PDE2A, cGMP-dependent 3',5'-cyclic phosphodiesterase, Bos taurus [P14099]

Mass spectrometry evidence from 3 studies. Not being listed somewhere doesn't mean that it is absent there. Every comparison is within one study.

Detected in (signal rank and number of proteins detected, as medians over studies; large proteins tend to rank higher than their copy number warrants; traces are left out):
arcuate nucleus | rank 810 of 4300 (1 study)
submandibular gland | rank 1900 of 3100 (1 study)

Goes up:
primary bovine myoblast lines derived from skeletal muscle and expanded in culture | conventional differentiation medium vs undifferentiated myoblasts in myoblast medium | 4.5× (n=2)